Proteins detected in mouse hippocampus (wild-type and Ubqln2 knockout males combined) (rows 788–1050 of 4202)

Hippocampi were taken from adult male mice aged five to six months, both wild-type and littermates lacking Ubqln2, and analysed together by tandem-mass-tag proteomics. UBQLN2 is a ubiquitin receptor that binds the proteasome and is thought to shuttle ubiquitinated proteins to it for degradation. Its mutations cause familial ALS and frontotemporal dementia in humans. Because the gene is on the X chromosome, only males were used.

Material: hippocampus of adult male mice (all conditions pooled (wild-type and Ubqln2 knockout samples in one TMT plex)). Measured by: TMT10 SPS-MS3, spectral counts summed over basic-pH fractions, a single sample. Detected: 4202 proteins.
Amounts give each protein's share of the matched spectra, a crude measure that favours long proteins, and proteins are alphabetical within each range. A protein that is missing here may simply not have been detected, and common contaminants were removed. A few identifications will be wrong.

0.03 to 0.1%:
gene	name
Abhd16a	Phosphatidylserine lipase ABHD16A
Acadl	Long-chain specific acyl-CoA dehydrogenase, mitochondrial
Adam22	Disintegrin and metalloproteinase domain-containing protein 22
Adgrb1	Adhesion G protein-coupled receptor B1
Ajm1	Apical junction component 1 homolog
Akr1a1	Aldo-keto reductase family 1 member A1
Aldh6a1	Methylmalonate-semialdehyde/malonate-semialdehyde dehydrogenase [acylating], mitochondrial
Arfgap1	ADP-ribosylation factor GTPase-activating protein 1
Arhgef7	Rho guanine nucleotide exchange factor 7
Atic	Bifunctional purine biosynthesis protein ATIC
Atl1	Atlastin-1
Atp5pb	ATP synthase peripheral stalk subunit b, mitochondrial
Chl1	Neural cell adhesion molecule L1-like protein
Cpne7	Copine-7
D430041D05Rik	RIKEN cDNA D430041D05 gene
Dab2ip	Disabled homolog 2-interacting protein
Ddx42	ATP-dependent RNA helicase DDX42
Ddx6	Probable ATP-dependent RNA helicase DDX6
Eef1d	Elongation factor 1-delta
Eif2s3x	Eukaryotic translation initiation factor 2 subunit 3, X-linked
Etfdh	Electron transfer flavoprotein-ubiquinone oxidoreductase, mitochondrial
Exoc4	Exocyst complex component 4
Exoc8	Exocyst complex component 8
Farp1	FERM, ARHGEF and pleckstrin domain-containing protein 1
Fermt2	Fermitin family homolog 2
Fmnl2	Formin-like protein 2
Fubp1	Far upstream element-binding protein 1
G6pdx	Glucose-6-phosphate 1-dehydrogenase X
Gk	Glycerol kinase
Gpd1	Glycerol-3-phosphate dehydrogenase [NAD(+)], cytoplasmic
Grin2a	Glutamate receptor ionotropic, NMDA 2A
Gtf2i	General transcription factor II-I
Hmgn5	High mobility group nucleosome-binding domain-containing protein 5
Hyou1	Hypoxia up-regulated protein 1
Idh2	Isocitrate dehydrogenase [NADP], mitochondrial
Itpka	Inositol-trisphosphate 3-kinase A
Kbtbd11	Kelch repeat and BTB domain-containing protein 11
Lancl1	Glutathione S-transferase LANCL1
Lcp1	Plastin-2
Letm1	Mitochondrial proton/calcium exchanger protein
Luzp1	Leucine zipper protein 1
Lyst	Lysosomal-trafficking regulator
Map7d2	MAP7 domain-containing protein 2
Mon2	Protein MON2 homolog
Mpp2	MAGUK p55 subfamily member 2
Myo9a	Unconventional myosin-IXa
Nbas	Neuroblastoma amplified sequence
Neo1	Neogenin
Nmt1	Glycylpeptide N-tetradecanoyltransferase 1
Nudt3	Diphosphoinositol polyphosphate phosphohydrolase 1
Nup98	Nuclear pore complex protein Nup98-Nup96
P4hb	Protein disulfide-isomerase
Pcdh9	Protocadherin 9
Pcmt1	Protein-L-isoaspartate(D-aspartate) O-methyltransferase
Pcyt2	Ethanolamine-phosphate cytidylyltransferase
Peak1	Inactive tyrosine-protein kinase PEAK1
Phactr1	Phosphatase and actin regulator 1
Pikfyve	1-phosphatidylinositol 3-phosphate 5-kinase
Plekha6	Pleckstrin homology domain-containing family A member 6
Ppp5c	Serine/threonine-protein phosphatase 5
Psma6	Proteasome subunit alpha type-6
Ptprn2	Receptor-type tyrosine-protein phosphatase N2
Rab3gap1	Rab3 GTPase-activating protein catalytic subunit
Rab5a	Ras-related protein Rab-5A
Ralgapa1	Ral GTPase-activating protein subunit alpha-1
Rap1gap	Rap1 GTPase-activating protein 1
Rapgef4	Rap guanine nucleotide exchange factor 4
Rgs14	Regulator of G-protein signaling 14
Rpl3	Large ribosomal subunit protein uL3
Rtcb	RNA-splicing ligase RtcB homolog
Safb	Scaffold attachment factor B1
Sirpa	Tyrosine-protein phosphatase non-receptor type substrate 1
Smc1a	Structural maintenance of chromosomes protein 1A
TENM3	Teneurin-3
Tmod2	Tropomodulin-2
Tomm34	Mitochondrial import receptor subunit TOM34
Trim9	E3 ubiquitin-protein ligase TRIM9
Uba2	SUMO-activating enzyme subunit 2
Ube4b	Ubiquitin conjugation factor E4 B
Wipf3	WAS/WASL-interacting protein family member 3

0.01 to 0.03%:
gene	protein name
Abca2	ATP-binding cassette sub-family A member 2
Abcb1a	ATP-dependent translocase ABCB1
Ablim2	Actin-binding LIM protein 2
Acot7	Cytosolic acyl coenzyme A thioester hydrolase
Add3	Gamma-adducin
Adgrb3	Adhesion G protein-coupled receptor B3
Agl	Glycogen debranching enzyme
Ak5	Adenylate kinase isoenzyme 5
Akt2	RAC-beta serine/threonine-protein kinase
Anxa11	Annexin A11
Apeh	Acylamino-acid-releasing enzyme
App	Amyloid-beta precursor protein
Arhgap39	Rho GTPase-activating protein 39
Arid1a	AT-rich interactive domain-containing protein 1A
Asrgl1	Isoaspartyl peptidase/L-asparaginase
Atxn2l	Ataxin-2-like protein
Bcap31	B-cell receptor-associated protein 31
Bdh1	D-beta-hydroxybutyrate dehydrogenase, mitochondrial
Cacna1b	Voltage-dependent N-type calcium channel subunit alpha-1B
Cacnb4	Voltage-dependent L-type calcium channel subunit beta-4
Cadm3	Cell adhesion molecule 3
Calb2	Calretinin
Calcoco1	Calcium-binding and coiled-coil domain-containing protein 1
Camk1d	Calcium/calmodulin-dependent protein kinase type 1D
Ccdc177	Coiled-coil domain-containing protein 177
Cct6a	T-complex protein 1 subunit zeta
Cluh	Clustered mitochondria protein homolog
Cnot10	CCR4-NOT transcription complex subunit 10
Csmd1	CUB and sushi domain-containing protein 1
Ctsd	Cathepsin D
Cyfip1	Cytoplasmic FMR1-interacting protein 1
Ddx39b	Spliceosome RNA helicase Ddx39b
Dgkb	Diacylglycerol kinase beta
Dgkd	Diacylglycerol kinase delta
Dhx30	ATP-dependent RNA helicase DHX30
Diaph1	Protein diaphanous homolog 1
Dlg1	Disks large homolog 1
Dlgap2	Disks large-associated protein 2
Dnajb11	DnaJ homolog subfamily B member 11
Dnajc7	DnaJ homolog subfamily C member 7
Dpp10	Inactive dipeptidyl peptidase 10
Dstn	Destrin
Dtna	Dystrobrevin alpha
Edc4	Enhancer of mRNA-decapping protein 4
Ehbp1	EH domain-binding protein 1
Eml1	Echinoderm microtubule-associated protein-like 1
Enah	Protein enabled homolog
Evl	Ena/VASP-like protein
Exoc6b	Exocyst complex component 6B
Fbxo41	F-box only protein 41
Fkbp15	FK506-binding protein 15
Fkbp8	Peptidyl-prolyl cis-trans isomerase FKBP8
Fmn2	Formin-2
Gad1	Glutamate decarboxylase 1
Gatd3	Glutamine amidotransferase-like class 1 domain-containing protein 3, mitochondrial
Gemin5	Gem-associated protein 5
Gnaz	Guanine nucleotide-binding protein G(z) subunit alpha
Golga5	Golgin subfamily A member 5
Gpm6a	Neuronal membrane glycoprotein M6-a
Gprin3	G protein-regulated inducer of neurite outgrowth 3
Grm2	Metabotropic glutamate receptor 2
Grm3	Metabotropic glutamate receptor 3
Gsn	Gelsolin
Gucy1a2	Guanylate cyclase soluble subunit alpha-2
Hagh	Hydroxyacylglutathione hydrolase, mitochondrial
Hapln1	Hyaluronan and proteoglycan link protein 1
Hcn1	Potassium/sodium hyperpolarization-activated cyclic nucleotide-gated channel 1
Heatr5b	HEAT repeat-containing protein 5B
Hepacam	Hepatic and glial cell adhesion molecule
Hook3	Protein Hook homolog 3
Hspa1a	Heat shock 70 kDa protein 1A
Igf2r	Cation-independent mannose-6-phosphate receptor
Igsf8	Immunoglobulin superfamily member 8
Inpp5j	Phosphatidylinositol 4,5-bisphosphate 5-phosphatase A
Iqsec3	IQ motif and SEC7 domain-containing protein 3
Jph3	Junctophilin-3
Kars1	Lysine--tRNA ligase
Kcnma1	Calcium-activated potassium channel subunit alpha-1
Kctd16	BTB/POZ domain-containing protein KCTD16
Kidins220	Kinase D-interacting substrate of 220 kDa
Kif3a	Kinesin-like protein KIF3A
Kpna6	Importin subunit alpha-7
Krt8	Keratin, type II cytoskeletal 8
Lima1	LIM domain and actin-binding protein 1
Lrpap1	Alpha-2-macroglobulin receptor-associated protein
Map2k4	Dual specificity mitogen-activated protein kinase kinase 4
Marcks	Myristoylated alanine-rich C-kinase substrate
Mark3	MAP/microtubule affinity-regulating kinase 3
Mecp2	Methyl-CpG-binding protein 2
Micu3	Calcium uptake protein 3, mitochondrial
Mpp3	MAGUK p55 subfamily member 3
Nadk2	NAD kinase 2, mitochondrial
Napa	Alpha-soluble NSF attachment protein
Nars1	Asparagine--tRNA ligase, cytoplasmic
Ncoa7	Nuclear receptor coactivator 7
Ndufa7	NADH dehydrogenase [ubiquinone] 1 alpha subcomplex subunit 7
Ndufb7	NADH dehydrogenase [ubiquinone] 1 beta subcomplex subunit 7
Ndufv1	NADH dehydrogenase [ubiquinone] flavoprotein 1, mitochondrial
Nherf1	Na(+)/H(+) exchange regulatory cofactor NHE-RF1
Nomo1	BOS complex subunit NOMO1
Npm1	Nucleophosmin
Nsun2	RNA cytosine C(5)-methyltransferase NSUN2
Nucb1	Nucleobindin-1
Nup153	Nuclear pore complex protein Nup153
Nup205	MKIAA0225 protein
Nup214	Nuclear pore complex protein Nup214
Ophn1	Oligophrenin-1
Osbp	Oxysterol-binding protein 1
Osbpl6	Oxysterol-binding protein-related protein 6
Oxct1	Succinyl-CoA:3-ketoacid coenzyme A transferase 1, mitochondrial
Paics	Bifunctional phosphoribosylaminoimidazole carboxylase/phosphoribosylaminoimidazole succinocarboxamide synthetase
Pcdh17	Protocadherin 17
Pcm1	Pericentriolar material 1 protein
Pfn1	Profilin-1
Pgd	6-phosphogluconate dehydrogenase, decarboxylating
Phb1	Prohibitin 1
Pik3c3	Phosphatidylinositol 3-kinase catalytic subunit type 3
Pip4k2c	Phosphatidylinositol 5-phosphate 4-kinase type-2 gamma
Pitrm1	Presequence protease, mitochondrial
Plcg1	1-phosphatidylinositol 4,5-bisphosphate phosphodiesterase gamma-1
Plch2	1-phosphatidylinositol 4,5-bisphosphate phosphodiesterase eta-2
Ppp1r12c	Protein phosphatase 1 regulatory subunit 12C
Ppp6r3	Serine/threonine-protein phosphatase 6 regulatory subunit 3
Prkaca	cAMP-dependent protein kinase catalytic subunit alpha
Prpf6	Pre-mRNA-processing factor 6
Prrc2b	Protein PRRC2B
Psma1	Proteasome subunit alpha type-1
Psmc3	26S proteasome regulatory subunit 6A
Psmd13	26S proteasome non-ATPase regulatory subunit 13
Psmd5	26S proteasome non-ATPase regulatory subunit 5
Psmd6	26S proteasome non-ATPase regulatory subunit 6
Ptpn11	Tyrosine-protein phosphatase non-receptor type 11
Rbm25	RNA-binding protein 25
Rin1	Ras and Rab interactor 1
Rpn1	Dolichyl-diphosphooligosaccharide--protein glycosyltransferase subunit 1
Sars1	Serine--tRNA ligase, cytoplasmic
Sart3	Spliceosome associated factor 3, U4/U6 recycling protein
Scyl2	SCY1-like protein 2
Sec14l2	SEC14-like protein 2
Sec23a	Protein transport protein Sec23A
Sec23ip	SEC23-interacting protein
Sec24c	SEC24 homolog C, COPII coat complex component
Sfxn3	Sideroflexin-3
Sh3gl3	Endophilin-A3
Sik3	Serine/threonine-protein kinase SIK3
Slc1a3	Excitatory amino acid transporter 1
Slc6a17	Sodium-dependent neutral amino acid transporter SLC6A17
Slc8a1	Sodium/calcium exchanger 1
Slmap	Sarcolemmal membrane-associated protein
Smarca4	SWI/SNF-related matrix-associated actin-dependent regulator of chromatin subfamily A member 4
Snap47	Synaptosomal-associated protein 47
Snx1	Sorting nexin-1
Sos1	Son of sevenless homolog 1
Speg	Striated muscle-specific serine/threonine-protein kinase
Srgap2	SLIT-ROBO Rho GTPase-activating protein 2
Strn4	Striatin-4
Stx1a	Syntaxin-1A
Sugp2	SURP and G-patch domain-containing protein 2
Supt5h	Transcription elongation factor SPT5
Tbc1d10b	TBC1 domain family member 10B
Tbc1d9b	TBC1 domain family member 9B
Thrap3	Thyroid hormone receptor-associated protein 3
Thy1	Thy-1 membrane glycoprotein
Tns1	Tensin-1
Tppp	Tubulin polymerization-promoting protein
Trappc10	Trafficking protein particle complex subunit 10
Trappc9	Trafficking protein particle complex subunit 9
Trim3	Tripartite motif-containing protein 3
Ttc7b	Tetratricopeptide repeat protein 7B
Twf1	Twinfilin-1
Uba6	Ubiquitin-like modifier-activating enzyme 6
Uggt1	UDP-glucose:glycoprotein glucosyltransferase 1
Usp11	Ubiquitin carboxyl-terminal hydrolase 11
Usp25	Ubiquitin carboxyl-terminal hydrolase 25
Usp32	Ubiquitin carboxyl-terminal hydrolase 32
Uvrag	UV radiation resistance-associated protein
Vapb	Vesicle-associated membrane protein-associated protein B
Vps26b	Vacuolar protein sorting-associated protein 26B
Vps45	Vacuolar protein sorting-associated protein 45
Wars1	Tryptophan--tRNA ligase, cytoplasmic
Washc5	WASH complex subunit 5
Wasl	Actin nucleation-promoting factor WASL
Wdr44	WD repeat-containing protein 44